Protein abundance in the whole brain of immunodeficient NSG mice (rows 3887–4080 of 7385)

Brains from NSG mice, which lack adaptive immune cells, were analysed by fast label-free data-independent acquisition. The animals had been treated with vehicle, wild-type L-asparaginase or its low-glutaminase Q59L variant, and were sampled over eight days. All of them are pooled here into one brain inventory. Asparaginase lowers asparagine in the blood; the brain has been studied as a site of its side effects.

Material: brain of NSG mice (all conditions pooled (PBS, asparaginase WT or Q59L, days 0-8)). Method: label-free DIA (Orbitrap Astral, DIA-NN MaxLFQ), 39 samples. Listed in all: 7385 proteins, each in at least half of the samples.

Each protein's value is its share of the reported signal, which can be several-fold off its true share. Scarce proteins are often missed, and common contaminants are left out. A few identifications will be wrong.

{"gene": "Hspb8", "protein": "Heat shock protein beta-8", "amount (ppm)": 26}
{"gene": "Tex2", "protein": "Testis-expressed protein 2", "amount (ppm)": 26}
{"gene": "Mrps25", "protein": "Small ribosomal subunit protein mS25", "amount (ppm)": 25}
{"gene": "Aars2", "protein": "Alanine--tRNA ligase, mitochondrial", "amount (ppm)": 25}
{"gene": "Mrpl3", "protein": "Large ribosomal subunit protein uL3m", "amount (ppm)": 25}
{"gene": "Myh7b", "protein": "Myosin-7B", "amount (ppm)": 25}
{"gene": "Ppip5k1", "protein": "Inositol hexakisphosphate and diphosphoinositol-pentakisphosphate kinase 1", "amount (ppm)": 25}
{"gene": "Sdf2l1", "protein": "Stromal cell-derived factor 2-like protein 1", "amount (ppm)": 25}
{"gene": "Mrps2", "protein": "Small ribosomal subunit protein uS2m", "amount (ppm)": 25}
{"gene": "Zbtb8os", "protein": "Protein archease", "amount (ppm)": 25}
{"gene": "Kif13b", "protein": "Kinesin family member 13B", "amount (ppm)": 25}
{"gene": "Kcnt1", "protein": "Potassium channel subfamily T member 1", "amount (ppm)": 25}
{"gene": "Pdlim4", "protein": "PDZ and LIM domain protein 4", "amount (ppm)": 25}
{"gene": "Nipa1", "protein": "Magnesium transporter NIPA1", "amount (ppm)": 25}
{"gene": "Gldc", "protein": "Glycine dehydrogenase (decarboxylating), mitochondrial", "amount (ppm)": 25}
{"gene": "Acox3", "protein": "Peroxisomal acyl-coenzyme A oxidase 3", "amount (ppm)": 25}
{"gene": "Sphk2", "protein": "Sphingosine kinase 2", "amount (ppm)": 25}
{"gene": "Uqcc6", "protein": "Ubiquinol-cytochrome c reductase complex assembly factor 6", "amount (ppm)": 25}
{"gene": "Tecpr2", "protein": "Tectonin beta-propeller repeat containing 2", "amount (ppm)": 25}
{"gene": "Tubgcp3", "protein": "Gamma-tubulin complex component 3", "amount (ppm)": 25}
{"gene": "Diaph2", "protein": "Protein diaphanous homolog 2", "amount (ppm)": 25}
{"gene": "Dgke", "protein": "Diacylglycerol kinase epsilon", "amount (ppm)": 25}
{"gene": "Bud31", "protein": "Protein BUD31 homolog", "amount (ppm)": 25}
{"gene": "Ttyh2", "protein": "Protein tweety homolog 2", "amount (ppm)": 25}
{"gene": "Nup58", "protein": "Nucleoporin p58/p45", "amount (ppm)": 25}
{"gene": "Slc2a13", "protein": "Proton myo-inositol cotransporter", "amount (ppm)": 25}
{"gene": "Slc4a2", "protein": "Anion exchange protein 2", "amount (ppm)": 25}
{"gene": "Nemf", "protein": "Ribosome quality control complex subunit NEMF", "amount (ppm)": 25}
{"gene": "Lyrm9", "protein": "LYR motif-containing protein 9", "amount (ppm)": 25}
{"gene": "Pdzd8", "protein": "PDZ domain-containing protein 8", "amount (ppm)": 25}
{"gene": "Grip1", "protein": "Glutamate receptor-interacting protein 1", "amount (ppm)": 25}
{"gene": "Itgb8", "protein": "Integrin beta-8", "amount (ppm)": 25}
{"gene": "Alg11", "protein": "GDP-Man:Man(3)GlcNAc(2)-PP-Dol alpha-1,2-mannosyltransferase", "amount (ppm)": 25}
{"gene": "Zc3h15", "protein": "Zinc finger CCCH domain-containing protein 15", "amount (ppm)": 25}
{"gene": "Drap1", "protein": "Dr1-associated corepressor", "amount (ppm)": 25}
{"gene": "Bmerb1", "protein": "bMERB domain-containing protein 1", "amount (ppm)": 25}
{"gene": "Sugp1", "protein": "SURP and G-patch domain-containing protein 1", "amount (ppm)": 25}
{"gene": "Baz1b", "protein": "Tyrosine-protein kinase BAZ1B", "amount (ppm)": 25}
{"gene": "Hdac5", "protein": "Histone deacetylase 5", "amount (ppm)": 25}
{"gene": "Psd2", "protein": "PH and SEC7 domain-containing protein 2", "amount (ppm)": 25}
{"gene": "Cox15", "protein": "Heme A synthase COX15", "amount (ppm)": 25}
{"gene": "Snx32", "protein": "Sorting nexin-32", "amount (ppm)": 25}
{"gene": "Pde4b", "protein": "Phosphodiesterase", "amount (ppm)": 25}
{"gene": "Armcx3", "protein": "Armadillo repeat-containing X-linked protein 3", "amount (ppm)": 25}
{"gene": "Larp7", "protein": "La-related protein 7", "amount (ppm)": 25}
{"gene": "Rlig1", "protein": "RNA ligase 1", "amount (ppm)": 25}
{"gene": "Nup43", "protein": "Nucleoporin Nup43", "amount (ppm)": 25}
{"gene": "Lrrtm4", "protein": "Leucine-rich repeat transmembrane neuronal protein 4", "amount (ppm)": 25}
{"gene": "Ace", "protein": "Angiotensin-converting enzyme", "amount (ppm)": 25}
{"gene": "Commd4", "protein": "COMM domain-containing protein 4", "amount (ppm)": 25}
{"gene": "Mdga2", "protein": "MAM domain-containing glycosylphosphatidylinositol anchor protein 2", "amount (ppm)": 25}
{"gene": "Gcat", "protein": "2-amino-3-ketobutyrate coenzyme A ligase, mitochondrial", "amount (ppm)": 25}
{"gene": "Lrsam1", "protein": "E3 ubiquitin-protein ligase LRSAM1", "amount (ppm)": 25}
{"gene": "Nyap2", "protein": "Neuronal tyrosine-phosphorylated phosphoinositide-3-kinase adapter 2", "amount (ppm)": 25}
{"gene": "Ehbp1", "protein": "EH domain-binding protein 1", "amount (ppm)": 25}
{"gene": "Podxl2", "protein": "Podocalyxin-like protein 2", "amount (ppm)": 25}
{"gene": "Mfap1a/Mfap1b", "protein": "Microfibrillar-associated protein 1A", "amount (ppm)": 25}
{"gene": "Sars2", "protein": "Serine--tRNA ligase, mitochondrial", "amount (ppm)": 25}
{"gene": "Pcmtd1", "protein": "Protein-L-isoaspartate O-methyltransferase domain-containing protein 1", "amount (ppm)": 25}
{"gene": "Dbh", "protein": "Dopamine beta-hydroxylase", "amount (ppm)": 25}
{"gene": "Ube3b", "protein": "Ubiquitin-protein ligase E3B", "amount (ppm)": 25}
{"gene": "Nudt16", "protein": "U8 snoRNA-decapping enzyme", "amount (ppm)": 25}
{"gene": "Ipcef1", "protein": "Interactor protein for cytohesin exchange factors 1", "amount (ppm)": 25}
{"gene": "Scpep1", "protein": "Retinoid-inducible serine carboxypeptidase", "amount (ppm)": 25}
{"gene": "Dda1", "protein": "DET1- and DDB1-associated protein 1", "amount (ppm)": 25}
{"gene": "Dnah5", "protein": "Dynein axonemal heavy chain 5", "amount (ppm)": 25}
{"gene": "Arl2bp", "protein": "ADP-ribosylation factor-like protein 2-binding protein", "amount (ppm)": 25}
{"gene": "Itih1", "protein": "Inter-alpha-trypsin inhibitor heavy chain H1", "amount (ppm)": 25}
{"gene": "Rnf123", "protein": "E3 ubiquitin-protein ligase RNF123", "amount (ppm)": 25}
{"gene": "Taok2", "protein": "Serine/threonine-protein kinase TAO2", "amount (ppm)": 25}
{"gene": "Ptpre", "protein": "Receptor-type tyrosine-protein phosphatase epsilon", "amount (ppm)": 25}
{"gene": "Dhrs11", "protein": "Dehydrogenase/reductase SDR family member 11", "amount (ppm)": 25}
{"gene": "Fam131b", "protein": "Protein FAM131B", "amount (ppm)": 25}
{"gene": "Cyp2j5", "protein": "Cytochrome P450 2J5", "amount (ppm)": 25}
{"gene": "Hspa14", "protein": "Heat shock 70 kDa protein 14", "amount (ppm)": 25}
{"gene": "Col6a3", "protein": "Collagen alpha-3(VI) chain", "amount (ppm)": 25}
{"gene": "Cdc27", "protein": "Cell division cycle protein 27 homolog", "amount (ppm)": 25}
{"gene": "Cpq", "protein": "Carboxypeptidase Q", "amount (ppm)": 25}
{"gene": "Mrps31", "protein": "Small ribosomal subunit protein mS31", "amount (ppm)": 25}
{"gene": "Fam234a", "protein": "Protein FAM234A", "amount (ppm)": 25}
{"gene": "Mrps15", "protein": "Small ribosomal subunit protein uS15m", "amount (ppm)": 25}
{"gene": "Slc16a7", "protein": "Monocarboxylate transporter 2", "amount (ppm)": 25}
{"gene": "Tmem223", "protein": "Transmembrane protein 223", "amount (ppm)": 25}
{"gene": "Limk1", "protein": "LIM domain kinase 1", "amount (ppm)": 25}
{"gene": "Syt3", "protein": "Synaptotagmin-3", "amount (ppm)": 25}
{"gene": "Ttl", "protein": "Tubulin--tyrosine ligase", "amount (ppm)": 25}
{"gene": "Adgrb2", "protein": "Adhesion G protein-coupled receptor B2", "amount (ppm)": 25}
{"gene": "Utrn", "protein": "Utrophin", "amount (ppm)": 25}
{"gene": "Nrip3", "protein": "Nuclear receptor-interacting protein 3", "amount (ppm)": 25}
{"gene": "Ankh", "protein": "Mineralization regulator ANKH", "amount (ppm)": 25}
{"gene": "Alg10b", "protein": "Dol-P-Glc:Glc(2)Man(9)GlcNAc(2)-PP-Dol alpha-1,2-glucosyltransferase", "amount (ppm)": 25}
{"gene": "Safb2", "protein": "Scaffold attachment factor B2", "amount (ppm)": 25}
{"gene": "Prkab2", "protein": "5'-AMP-activated protein kinase subunit beta-2", "amount (ppm)": 25}
{"gene": "Cbln1", "protein": "Cerebellin-1", "amount (ppm)": 25}
{"gene": "Lrba", "protein": "Lipopolysaccharide-responsive and beige-like anchor protein", "amount (ppm)": 25}
{"gene": "Pals1", "protein": "Protein PALS1", "amount (ppm)": 25}
{"gene": "Bloc1s4", "protein": "Biogenesis of lysosome-related organelles complex 1 subunit 4", "amount (ppm)": 25}
{"gene": "Taok3", "protein": "Serine/threonine-protein kinase TAO3", "amount (ppm)": 25}
{"gene": "Adgrl2", "protein": "Adhesion G protein-coupled receptor L2", "amount (ppm)": 25}
{"gene": "Mlip", "protein": "Muscular LMNA-interacting protein", "amount (ppm)": 25}
{"gene": "Nek9", "protein": "Serine/threonine-protein kinase Nek9", "amount (ppm)": 25}
{"gene": "Gpt2", "protein": "Alanine aminotransferase 2", "amount (ppm)": 25}
{"gene": "Sh2d4a", "protein": "SH2 domain-containing protein 4A", "amount (ppm)": 25}
{"gene": "Mgrn1", "protein": "E3 ubiquitin-protein ligase MGRN1", "amount (ppm)": 25}
{"gene": "Cdk16", "protein": "Cyclin-dependent kinase 16", "amount (ppm)": 25}
{"gene": "Phldb1", "protein": "Pleckstrin homology-like domain family B member 1", "amount (ppm)": 25}
{"gene": "Cpne2", "protein": "Copine-2", "amount (ppm)": 25}
{"gene": "Lhfpl4", "protein": "LHFPL tetraspan subfamily member 4 protein", "amount (ppm)": 25}
{"gene": "Mterf2", "protein": "Transcription termination factor 2, mitochondrial", "amount (ppm)": 25}
{"gene": "Usp32", "protein": "Ubiquitin carboxyl-terminal hydrolase 32", "amount (ppm)": 25}
{"gene": "Pggt1b", "protein": "Geranylgeranyl transferase type-1 subunit beta", "amount (ppm)": 25}
{"gene": "Rps6kb1", "protein": "Ribosomal protein S6 kinase beta-1", "amount (ppm)": 25}
{"gene": "Timmdc1", "protein": "Complex I assembly factor TIMMDC1, mitochondrial", "amount (ppm)": 25}
{"gene": "Kctd8", "protein": "BTB/POZ domain-containing protein KCTD8", "amount (ppm)": 25}
{"gene": "Slc6a8", "protein": "Sodium- and chloride-dependent creatine transporter 1", "amount (ppm)": 25}
{"gene": "Serinc1", "protein": "Serine incorporator 1", "amount (ppm)": 25}
{"gene": "Lyrm1", "protein": "LYR motif-containing protein 1", "amount (ppm)": 25}
{"gene": "Igf2r", "protein": "Cation-independent mannose-6-phosphate receptor", "amount (ppm)": 25}
{"gene": "Q9CYS6", "protein": "Uncharacterized protein C2orf72 homolog", "amount (ppm)": 25}
{"gene": "Rabep2", "protein": "Rab GTPase-binding effector protein 2", "amount (ppm)": 25}
{"gene": "Nrip2", "protein": "Nuclear receptor-interacting protein 2", "amount (ppm)": 25}
{"gene": "Tph2", "protein": "Tryptophan 5-hydroxylase 2", "amount (ppm)": 25}
{"gene": "Wwp1", "protein": "NEDD4-like E3 ubiquitin-protein ligase WWP1", "amount (ppm)": 24}
{"gene": "Tlcd1", "protein": "TLC domain-containing protein 1", "amount (ppm)": 24}
{"gene": "Tor1aip1", "protein": "Torsin-1A-interacting protein 1", "amount (ppm)": 24}
{"gene": "Srxn1", "protein": "Sulfiredoxin-1", "amount (ppm)": 24}
{"gene": "Shisa9", "protein": "Protein shisa-9", "amount (ppm)": 24}
{"gene": "Sash1", "protein": "SAM and SH3 domain-containing protein 1", "amount (ppm)": 24}
{"gene": "Sorl1", "protein": "Sortilin-related receptor", "amount (ppm)": 24}
{"gene": "Dtx3", "protein": "Probable E3 ubiquitin-protein ligase DTX3", "amount (ppm)": 24}
{"gene": "Rps6ka2", "protein": "Ribosomal protein S6 kinase alpha-2", "amount (ppm)": 24}
{"gene": "Sugp2", "protein": "SURP and G-patch domain-containing protein 2", "amount (ppm)": 24}
{"gene": "Tgfb1i1", "protein": "Transforming growth factor beta-1-induced transcript 1 protein", "amount (ppm)": 24}
{"gene": "Dnajc30", "protein": "DnaJ homolog subfamily C member 30, mitochondrial", "amount (ppm)": 24}
{"gene": "Ascc1", "protein": "Activating signal cointegrator 1 complex subunit 1", "amount (ppm)": 24}
{"gene": "Csnk1g3", "protein": "Casein kinase I isoform gamma-3", "amount (ppm)": 24}
{"gene": "Nup214", "protein": "Nuclear pore complex protein Nup214", "amount (ppm)": 24}
{"gene": "Ctsz", "protein": "Cathepsin Z", "amount (ppm)": 24}
{"gene": "Abhd4", "protein": "(Lyso)-N-acylphosphatidylethanolamine lipase", "amount (ppm)": 24}
{"gene": "Prpf3", "protein": "U4/U6 small nuclear ribonucleoprotein Prp3", "amount (ppm)": 24}
{"gene": "C1qc", "protein": "Complement C1q subcomponent subunit C", "amount (ppm)": 24}
{"gene": "Gigyf2", "protein": "GRB10-interacting GYF protein 2", "amount (ppm)": 24}
{"gene": "Smc3", "protein": "Structural maintenance of chromosomes protein 3", "amount (ppm)": 24}
{"gene": "Ccdc88a", "protein": "Girdin", "amount (ppm)": 24}
{"gene": "Golim4", "protein": "Golgi integral membrane protein 4", "amount (ppm)": 24}
{"gene": "Clcn2", "protein": "Chloride channel protein 2", "amount (ppm)": 24}
{"gene": "Stau1", "protein": "Double-stranded RNA-binding protein Staufen homolog 1", "amount (ppm)": 24}
{"gene": "F13a1", "protein": "Coagulation factor XIII A chain", "amount (ppm)": 24}
{"gene": "Tanc1", "protein": "Protein TANC1", "amount (ppm)": 24}
{"gene": "Tfb1m", "protein": "Dimethyladenosine transferase 1, mitochondrial", "amount (ppm)": 24}
{"gene": "Ca7", "protein": "Carbonic anhydrase 7", "amount (ppm)": 24}
{"gene": "Mertk", "protein": "Tyrosine-protein kinase Mer", "amount (ppm)": 24}
{"gene": "Pdcl", "protein": "Phosducin-like protein", "amount (ppm)": 24}
{"gene": "Zdhhc17", "protein": "Palmitoyltransferase ZDHHC17", "amount (ppm)": 24}
{"gene": "Srprb", "protein": "Signal recognition particle receptor subunit beta", "amount (ppm)": 24}
{"gene": "F2", "protein": "Prothrombin", "amount (ppm)": 24}
{"gene": "Vipas39", "protein": "Spermatogenesis-defective protein 39 homolog", "amount (ppm)": 24}
{"gene": "Vars2", "protein": "Valine--tRNA ligase, mitochondrial", "amount (ppm)": 24}
{"gene": "Bgn", "protein": "Biglycan", "amount (ppm)": 24}
{"gene": "Shtn1", "protein": "Shootin-1", "amount (ppm)": 24}
{"gene": "Nav1", "protein": "Neuron navigator 1", "amount (ppm)": 24}
{"gene": "Naa20", "protein": "N-alpha-acetyltransferase 20", "amount (ppm)": 24}
{"gene": "Ddx49", "protein": "Probable ATP-dependent RNA helicase DDX49", "amount (ppm)": 24}
{"gene": "Arhgef17", "protein": "Rho guanine nucleotide exchange factor 17", "amount (ppm)": 24}
{"gene": "Tbc1d5", "protein": "TBC1 domain family member 5", "amount (ppm)": 24}
{"gene": "Hmga2", "protein": "High mobility group protein HMGI-C", "amount (ppm)": 24}
{"gene": "Stat3", "protein": "Signal transducer and activator of transcription 3", "amount (ppm)": 24}
{"gene": "Alpl", "protein": "Alkaline phosphatase, tissue-nonspecific isozyme", "amount (ppm)": 24}
{"gene": "Ppil3", "protein": "Peptidyl-prolyl cis-trans isomerase-like 3", "amount (ppm)": 24}
{"gene": "Nrap", "protein": "Nebulin-related-anchoring protein", "amount (ppm)": 24}
{"gene": "Acsl4", "protein": "Long-chain-fatty-acid--CoA ligase 4", "amount (ppm)": 24}
{"gene": "Timm21", "protein": "Mitochondrial import inner membrane translocase subunit Tim21", "amount (ppm)": 24}
{"gene": "Glb1", "protein": "Beta-galactosidase", "amount (ppm)": 24}
{"gene": "Phka1", "protein": "Phosphorylase b kinase regulatory subunit alpha, skeletal muscle isoform", "amount (ppm)": 24}
{"gene": "Cdc16", "protein": "Cell division cycle protein 16 homolog", "amount (ppm)": 24}
{"gene": "Spcs2", "protein": "Signal peptidase complex subunit 2", "amount (ppm)": 24}
{"gene": "Igsf9b", "protein": "Protein turtle homolog B", "amount (ppm)": 24}
{"gene": "Niban2", "protein": "Protein Niban 2", "amount (ppm)": 24}
{"gene": "Pex14", "protein": "Peroxisomal membrane protein PEX14", "amount (ppm)": 24}
{"gene": "Clpx", "protein": "ATP-dependent clpX-like chaperone, mitochondrial", "amount (ppm)": 24}
{"gene": "Gng4", "protein": "Guanine nucleotide-binding protein G(I)/G(S)/G(O) subunit gamma-4", "amount (ppm)": 24}
{"gene": "Plg", "protein": "Plasminogen", "amount (ppm)": 24}
{"gene": "Smarce1", "protein": "SWI/SNF-related matrix-associated actin-dependent regulator of chromatin subfamily E member 1", "amount (ppm)": 24}
{"gene": "Dock1", "protein": "Dedicator of cytokinesis protein 1", "amount (ppm)": 24}
{"gene": "Prpf40a", "protein": "Pre-mRNA-processing factor 40 homolog A", "amount (ppm)": 24}
{"gene": "Ophn1", "protein": "Oligophrenin-1", "amount (ppm)": 24}
{"gene": "Mrpl14", "protein": "Large ribosomal subunit protein uL14m", "amount (ppm)": 24}
{"gene": "Cnot7", "protein": "CCR4-NOT transcription complex subunit 7", "amount (ppm)": 24}
{"gene": "Pnck", "protein": "Calcium/calmodulin-dependent protein kinase type 1B", "amount (ppm)": 24}
{"gene": "Egln1", "protein": "Egl nine homolog 1", "amount (ppm)": 24}
{"gene": "Polrmt", "protein": "DNA-directed RNA polymerase, mitochondrial", "amount (ppm)": 24}
{"gene": "Lama1", "protein": "Laminin subunit alpha-1", "amount (ppm)": 24}
{"gene": "Stambp", "protein": "STAM-binding protein", "amount (ppm)": 24}
{"gene": "Sec24a", "protein": "Protein transport protein Sec24A", "amount (ppm)": 24}